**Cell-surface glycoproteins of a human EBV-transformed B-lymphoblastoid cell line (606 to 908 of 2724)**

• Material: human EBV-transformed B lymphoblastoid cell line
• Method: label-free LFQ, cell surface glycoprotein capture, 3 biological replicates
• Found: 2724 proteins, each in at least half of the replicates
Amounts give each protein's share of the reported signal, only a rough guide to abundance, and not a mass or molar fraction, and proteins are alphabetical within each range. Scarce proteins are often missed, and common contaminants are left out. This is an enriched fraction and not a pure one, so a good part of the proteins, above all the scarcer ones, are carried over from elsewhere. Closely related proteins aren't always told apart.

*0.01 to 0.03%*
• ACAA2 [P42765]: known location: mitochondrion
• ACAD10 [Q6JQN1]
• ACADM [P11310]: known location: mitochondrion
• ACADSB [P45954]: known location: mitochondrion
• ACAT1 [P24752]: known location: mitochondrion
• ACTN4 [O43707]: known location: nucleus and cytoplasm
• ACTR1A [P61163]: known location: cytoplasm and cytoskeleton
• ACTR2 [P61160]: known location: cytoplasm and cytoskeleton
• ADGRE2 [Q9UHX3]: known location: cell membrane and cell projection
• ADNP [Q9H2P0]: known location: nucleus and chromosome
• AGK [Q53H12]: known location: mitochondrion
• AGPAT5 [Q9NUQ2]: known location: endoplasmic reticulum and nucleus
• AHCTF1 [Q8WYP5]: known location: cytoplasm and nucleus
• AHSA1 [O95433]: known location: cytoplasm and cytosol
• AIMP1 [Q12904]: known location: nucleus and cytoplasm
• AIMP2 [Q13155]: known location: cytoplasm and cytosol
• ALDH1B1 [P30837]: known location: mitochondrion
• ALDOA [P04075]: known location: cytoplasm and myofibril
• ANXA2/ANXA2P2 [P07355]: known location: secreted and extracellular space
• AP3B1 [O00203]: known location: cytoplasmic vesicle and clathrin-coated vesicle membrane
• AP3D1 [O14617]: known location: cytoplasm and Golgi
• AP3M1 [Q9Y2T2]: known location: Golgi and cytoplasmic vesicle membrane
• ARF1/ARF3 [P84077]: known location: Golgi and synapse
• ARHGAP17 [Q68EM7]: known location: membrane and cytoplasm
• ARHGEF1 [Q92888]: known location: cytoplasm and membrane
• ARL1 [P40616]: known location: Golgi and membrane
• ARL8B [Q9NVJ2]: known location: late endosome membrane and lysosome
• ASCC3 [Q8N3C0]: known location: nucleus and cytoplasm
• ATM [Q13315]: known location: nucleus and cytoplasmic vesicle
• ATP5PB [P24539]: known location: mitochondrion
• ATP5PO [P48047]: known location: mitochondrion
• ATP7A [Q04656]: known location: Golgi and cell membrane
• BCKDHB [P21953]: known location: mitochondrion
• BTK [Q06187]: known location: cytoplasm and cell membrane
• BTN2A1 [Q7KYR7]: known location: membrane
• C1QBP [Q07021]: known location: mitochondrion and nucleus
• CALR [P27797]: known location: endoplasmic reticulum and cytoplasm
• CALU [O43852]: known location: endoplasmic reticulum and Golgi
• CAPN1 [P07384]: known location: cytoplasm and cell membrane
• CCAR1 [Q8IX12]: known location: cytoplasm and perinuclear region
• CCAR2 [Q8N163]: known location: nucleus and cytoplasm
• CCDC47 [Q96A33]: known location: endoplasmic reticulum and rough endoplasmic reticulum membrane
• CCDC51 [Q96ER9]: known location: mitochondrion
• CCT7 [Q99832]: known location: cytoplasm
• CD46 [P15529]: known location: cytoplasmic vesicle and secretory vesicle
• CEBPZ [Q03701]: known location: nucleus
• CHTF18 [Q8WVB6]: known location: nucleus
• CLEC17A [Q6ZS10]: known location: membrane
• CLPX [O76031]: known location: mitochondrion
• CNN2 [Q99439]
• CNOT1 [A5YKK6]: known location: cytoplasm and p-body
• COX6A1 [P12074]: known location: mitochondrion
• CPNE3 [O75131]: known location: nucleus and cytoplasm
• CYFIP2 [Q96F07]: known location: cytoplasm and nucleus
• DCTN1 [Q14203]: known location: cytoplasm and cytoskeleton
• DDX1 [Q92499]: known location: nucleus and cytoplasm
• DDX18 [Q9NVP1]: known location: nucleus and nucleolus
• DDX46 [Q7L014]: known location: nucleus and cajal body
• DDX54 [Q8TDD1]: known location: nucleus and nucleolus
• DECR1 [Q16698]: known location: mitochondrion
• DHCR7 [Q9UBM7]: known location: endoplasmic reticulum
• DIMT1 [Q9UNQ2]: known location: nucleus and nucleoplasm
• DLD [P09622]: known location: mitochondrion and nucleus
• DNAJA1 [P31689]: known location: membrane and cytoplasm
• DNAJC13 [O75165]: known location: early endosome and early endosome membrane
• DNAJC3 [Q13217]: known location: endoplasmic reticulum
• DYNLL1 [P63167]: known location: cytoplasm and cytoskeleton
• ECPAS [Q5VYK3]: known location: endoplasmic reticulum and endosome
• EIF3C/EIF3CL [Q99613]: known location: cytoplasm
• EIF3F [O00303]: known location: cytoplasm
• EIF3I [Q13347]: known location: cytoplasm
• EIF5A/EIF5A2/EIF5AL1 [P63241]: known location: cytoplasm and nucleus
• EMC1 [Q8N766]: known location: endoplasmic reticulum
• EPB41L2 [O43491]: known location: cytoplasm and cytoskeleton
• ERAP1 [Q9NZ08]: known location: endoplasmic reticulum
• ESYT1 [Q9BSJ8]: known location: endoplasmic reticulum and cell membrane
• FADS2 [O95864]: known location: endoplasmic reticulum
• FARSB [Q9NSD9]: known location: cytoplasm
• FCRLA [Q7L513]: known location: cytoplasm
• FDXR [P22570]: known location: mitochondrion
• FLII [Q13045]: known location: nucleus and cytoplasm
• FSCN1 [Q16658]: known location: cytoplasm and cytosol
• GALNT1 [Q10472]: known location: Golgi and secreted
• GALNT7 [Q86SF2]: known location: Golgi
• GAR1 [Q9NY12]: known location: nucleus and nucleolus
• GART [P22102]
• GFM1 [Q96RP9]: known location: mitochondrion
• GLS [O94925]: known location: mitochondrion and cytoplasm
• GNB1 [P62873]
• GNL3 [Q9BVP2]: known location: nucleus and nucleolus
• GPM6A [P51674]: known location: cell membrane and cell projection
• HACD3 [Q9P035]: known location: endoplasmic reticulum
• HCFC1 [P51610]: known location: cytoplasm and nucleus
• HDAC1 [Q13547]: known location: nucleus
• HEATR1 [Q9H583]: known location: nucleus and nucleolus
• HLA-F [P30511]: known location: cell membrane and early endosome membrane
• HM13 [Q8TCT9]: known location: endoplasmic reticulum and membrane
• HNRNPA0 [Q13151]: known location: nucleus
• HS2ST1 [Q7LGA3]: known location: Golgi
• HSPA1B/HSPA1A [P0DMV9]: known location: cytoplasm and cytoskeleton
• HSPH1 [Q92598]: known location: cytoplasm
• IARS2 [Q9NSE4]: known location: mitochondrion
• IDH3B [O43837]: known location: mitochondrion
• IKZF1 [Q13422]: known location: nucleus and cytoplasm
• IKZF3 [Q9UKT9]: known location: nucleus and cytoplasm
• IL10RB [Q08334]: known location: membrane
• JCHAIN [P01591]: known location: secreted
• KARS1 [Q15046]: known location: cytoplasm and cytosol
• KCNMA1 [Q12791]: known location: cell membrane
• KDELR1 [P24390]: known location: Golgi and cytoplasmic vesicle
• KIF16B [Q96L93]: known location: cytoplasm and cytoskeleton
• KPNA2 [P52292]: known location: cytoplasm and nucleus
• LAMP2 [P13473]: known location: lysosome and endosome membrane
• LARS1 [Q9P2J5]: known location: cytoplasm
• LAS1L [Q9Y4W2]: known location: nucleus and nucleolus
• LRRC59 [Q96AG4]: known location: microsome membrane and endoplasmic reticulum
• LUC7L2 [Q9Y383]: known location: nucleus and nucleoplasm
• LY9 [Q9HBG7]: known location: membrane and cell membrane
• MAN2B1 [O00754]: known location: lysosome
• MAP2K2 [P36507]: known location: cytoplasm and membrane
• MAT2A [P31153]
• MCM2 [P49736]: known location: nucleus and chromosome
• MDN1 [Q9NU22]: known location: nucleus and nucleolus
• MMS19 [Q96T76]: known location: nucleus and cytoplasm
• MOGS [Q13724]: known location: endoplasmic reticulum
• MPZL1 [O95297]: known location: membrane
• MRPL44 [Q9H9J2]: known location: mitochondrion
• MRPS22 [P82650]: known location: mitochondrion
• MSH2 [P43246]: known location: nucleus and chromosome
• MSH6 [P52701]: known location: nucleus and chromosome
• MTHFD1L [Q6UB35]: known location: mitochondrion
• MYO18A [Q92614]: known location: Golgi and cytoplasm
• MYO1C [O00159]: known location: cytoplasm and nucleus
• NCAPD2 [Q15021]: known location: nucleus and cytoplasm
• NCKAP1L [P55160]: known location: cell membrane and cytoplasm
• NDUFA5 [Q16718]: known location: mitochondrion
• NOC2L [Q9Y3T9]: known location: nucleus and nucleoplasm
• NOC3L [Q8WTT2]: known location: nucleus and nucleolus
• NOL9 [Q5SY16]: known location: nucleus and nucleolus
• NOP2 [P46087]: known location: nucleus and nucleolus
• NOTCH1 [P46531]: known location: cell membrane and late endosome membrane
• NT5E [P21589]: known location: cell membrane
• NUDT21 [O43809]: known location: nucleus and cytoplasm
• NUP107 [P57740]: known location: nucleus and nuclear pore complex
• NUP133 [Q8WUM0]: known location: nucleus and nuclear pore complex
• NUP160 [Q12769]: known location: nucleus and nuclear pore complex
• NUP98 [P52948]: known location: nucleus and nuclear pore complex
• OPA1 [O60313]: known location: mitochondrion
• ORAI1 [Q96D31]: known location: cell membrane and basolateral cell membrane
• OXCT1 [P55809]: known location: mitochondrion
• PAICS [P22234]
• PCMT1 [P22061]: known location: cytoplasm and cytosol
• PDHA1 [P08559]: known location: mitochondrion
• PDIA4 [P13667]: known location: endoplasmic reticulum and melanosome
• PDS5A [Q29RF7]: known location: nucleus
• PES1 [O00541]: known location: nucleus and nucleolus
• PFKM [P08237]: known location: cytoplasm
• PLAUR [Q03405]: known location: cell membrane and cell projection
• PLEC [Q15149]: known location: cytoplasm and cytoskeleton
• PPA1 [Q15181]: known location: cytoplasm
• PPIB [P23284]: known location: virion and endoplasmic reticulum
• PRKCB [P05771]: known location: cytoplasm and nucleus
• PRKCSH [P14314]: known location: endoplasmic reticulum
• PSMC2 [P35998]: known location: cytoplasm
• PSMC4 [P43686]: known location: cytoplasm and nucleus
• PSMD2 [Q13200]
• PTBP1 [P26599]: known location: nucleus
• PTK2B [Q14289]: known location: cytoplasm and perinuclear region
• PTPRCAP [Q14761]: known location: membrane
• PUF60 [Q9UHX1]: known location: nucleus
• QSOX2 [Q6ZRP7]: known location: membrane and secreted
• RAB14 [P61106]: known location: recycling endosome and early endosome membrane
• RAB33B [Q9H082]: known location: Golgi and preautophagosomal structure membrane
• RAB6A/RAB6B [P20340]: known location: Golgi and cytoplasmic vesicle
• RAD21 [O60216]: known location: nucleus and chromosome
• RAP1A [P62834]: known location: cell membrane and cytoplasm
• RASAL3 [Q86YV0]: known location: cytoplasm and cell cortex
• RFC5 [P40937]: known location: nucleus
• RPL30 [P62888]: known location: cytoplasm
• RPL35A [P18077]: known location: cytoplasm
• RPL36 [Q9Y3U8]: known location: cytoplasm and cytosol
• RPL36AL [Q969Q0]: known location: cytoplasm
• RPL6 [Q02878]: known location: cytoplasm and cytosol
• RPL7L1 [Q6DKI1]
• RPLP1 [P05386]
• RPSA [P08865]: known location: cell membrane and cytoplasm
• RTCB [Q9Y3I0]: known location: nucleus and cytoplasm
• RUVBL1 [Q9Y265]: known location: nucleus and nucleoplasm
• RUVBL2 [Q9Y230]: known location: nucleus and nucleoplasm
• S1PR4 [O95977]: known location: cell membrane
• SAMM50 [Q9Y512]: known location: mitochondrion and cytoplasm
• SELPLG [Q14242]: known location: membrane
• SEPTIN9 [Q9UHD8]: known location: cytoplasm and cytoskeleton
• SF3B2 [Q13435]: known location: nucleus
• SFXN1 [Q9H9B4]: known location: mitochondrion
• SIRPG [Q9P1W8]: known location: membrane
• SLC16A1 [P53985]: known location: cell membrane and basolateral cell membrane
• SLC25A10 [Q9UBX3]: known location: mitochondrion
• SLC26A6 [Q9BXS9]: known location: cell membrane and apical cell membrane
• SLC43A1 [O75387]: known location: cell membrane and apical cell membrane
• SLC6A6 [P31641]: known location: cell membrane
• SMARCA4 [P51532]: known location: nucleus
• SMARCC1 [Q92922]: known location: nucleus and cytoplasm
• SNRPD2 [P62316]: known location: cytoplasm and cytosol
• SORL1 [Q92673]: known location: Golgi and endosome membrane
• SPCS3 [P61009]: known location: endoplasmic reticulum
• SRP68 [Q9UHB9]: known location: cytoplasm and nucleus
• SRRM1 [Q8IYB3]: known location: nucleus
• SRSF11 [Q05519]: known location: nucleus
• SSR4 [P51571]: known location: endoplasmic reticulum
• ST6GAL1 [P15907]: known location: Golgi and secreted
• STRA6 [Q9BX79]: known location: cell membrane
• SUCLA2 [Q9P2R7]: known location: mitochondrion
• SUN2 [Q9UH99]: known location: nucleus and endosome membrane
• SUPT16H [Q9Y5B9]: known location: nucleus and chromosome
• SURF4 [O15260]: known location: endoplasmic reticulum and Golgi
• TCOF1 [Q13428]: known location: nucleus and nucleolus
• TEX10 [Q9NXF1]: known location: nucleus and nucleoplasm
• TM9SF2 [Q99805]: known location: endosome membrane and Golgi
• TMED9 [Q9BVK6]: known location: endoplasmic reticulum and Golgi
• TMEM154 [Q6P9G4]: known location: membrane
• TMEM165 [Q9HC07]: known location: Golgi
• TMPO [P42166]: known location: nucleus and chromosome
• TMX1 [Q9H3N1]: known location: endoplasmic reticulum and mitochondrion
• TNFRSF13B [O14836]: known location: membrane
• TNFRSF13C [Q96RJ3]: known location: membrane
• TNFSF4 [P23510]: known location: membrane
• TNPO3 [Q9Y5L0]: known location: nucleus and cytoplasm
• TOMM40 [O96008]: known location: mitochondrion
• TOMM70 [O94826]: known location: mitochondrion
• TRPM7 [Q96QT4]: known location: cell membrane and cytoplasmic vesicle membrane
• TTN [Q8WZ42]: known location: cytoplasm and nucleus
• TTYH3 [Q9C0H2]: known location: cell membrane
• TUBG1/TUBG2 [P23258]: known location: cytoplasm and cytoskeleton
• TXN [P10599]: known location: nucleus and cytoplasm
• UFL1 [O94874]: known location: endoplasmic reticulum and cytoplasm
• USP7 [Q93009]: known location: nucleus and cytoplasm
• USP9X [Q93008]: known location: cytoplasm and cytosol
• UTP20 [O75691]: known location: nucleus and nucleolus
• VPS13C [Q709C8]: known location: mitochondrion and lipid droplet
• WARS1 [P23381]: known location: cytoplasm
• YWHAQ [P27348]: known location: cytoplasm
• ZC3HAV1 [Q7Z2W4]: known location: cytoplasm and nucleus

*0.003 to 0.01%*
• ACSL3 [O95573]: known location: mitochondrion and peroxisome
• ACTR3 [P61158]: known location: cytoplasm and cytoskeleton
• ADAM17 [P78536]: known location: cell membrane
• BCLAF1 [Q9NYF8]: known location: cytoplasm and nucleus
• BTN3A3 [O00478]: known location: cell membrane
• CAPZA1 [P52907]: known location: cytoplasm and cytoskeleton
• CHERP [Q8IWX8]: known location: cytoplasm and perinuclear region
• CS [O75390]: known location: mitochondrion
• DDX19A [Q9NUU7]: known location: cytoplasm and nucleus
• DNAJA2 [O60884]: known location: membrane
• DPM1 [O60762]: known location: endoplasmic reticulum
• EIF3E [P60228]: known location: cytoplasm and nucleus
• FAF2 [Q96CS3]: known location: cytoplasm and lipid droplet
• FBLL1 [A6NHQ2]: known location: nucleus and nucleolus
• FH [P07954]: known location: mitochondrion and cytoplasm
• HSP90AB2P [Q58FF8]: known location: cytoplasm
• ITGB3 [P05106]: known location: cell membrane and cell projection
• LDHA [P00338]: known location: cytoplasm
• LDHB [P07195]: known location: cytoplasm and mitochondrion
• LRBA [P50851]: known location: cell membrane and endoplasmic reticulum
• LSAMP [Q13449]: known location: cell membrane
• MACF1 [Q9UPN3]: known location: cytoplasm and cytoskeleton
• MACROH2A1 [O75367]: known location: nucleus and chromosome
• MAGT1 [Q9H0U3]: known location: cell membrane and endoplasmic reticulum
• MAP1B [P46821]: known location: cytoplasm and cytoskeleton
• MRPL15 [Q9P015]: known location: mitochondrion
• MRPL24 [Q96A35]: known location: mitochondrion
• MRPL37 [Q9BZE1]: known location: mitochondrion
• MRPL38 [Q96DV4]: known location: mitochondrion
• MRPL4 [Q9BYD3]: known location: mitochondrion
• MRPL47 [Q9HD33]: known location: mitochondrion
• MRPS5 [P82675]: known location: mitochondrion
• MYL12A/MYL12B [P19105]
• MYO9B [Q13459]: known location: cytoplasm and cell cortex
• NCAPH [Q15003]: known location: nucleus and cytoplasm
• NDUFA12 [Q9UI09]: known location: mitochondrion
• PHF6 [Q8IWS0]: known location: nucleus and nucleolus
• PNN [Q9H307]: known location: nucleus and cell junction
• POLR2B [P30876]: known location: nucleus
• PPP2R1A [P30153]: known location: cytoplasm and nucleus
• PRP4K [Q13523]: known location: nucleus and chromosome
• PSMC1 [P62191]: known location: cytoplasm and nucleus
• PTCD3 [Q96EY7]: known location: mitochondrion
• RAD50 [Q92878]: known location: nucleus and chromosome
• RCC2 [Q9P258]: known location: nucleus and nucleolus
• RHOA [P61586]: known location: cell membrane and cytoplasm
• RNF149 [Q8NC42]: known location: membrane
• RPL31 [P62899]: known location: cytoplasm
• RRP1B [Q14684]: known location: nucleus and nucleolus
• SCARB2 [Q14108]: known location: lysosome
• SMPD4 [Q9NXE4]: known location: endoplasmic reticulum and Golgi
• SNRPE [P62304]: known location: cytoplasm and cytosol
• SRPRA [P08240]: known location: endoplasmic reticulum
• SRSF7 [Q16629]: known location: nucleus and cytoplasm
• TAPBP [O15533]: known location: endoplasmic reticulum
• TMED2 [Q15363]: known location: cytoplasmic vesicle membrane and cytoplasmic vesicle
• TNFSF9 [P41273]: known location: membrane
• TNPO1 [Q92973]: known location: cytoplasm and nucleus
• TSPAN33 [Q86UF1]: known location: cell membrane and cell junction
• UMPS [P11172]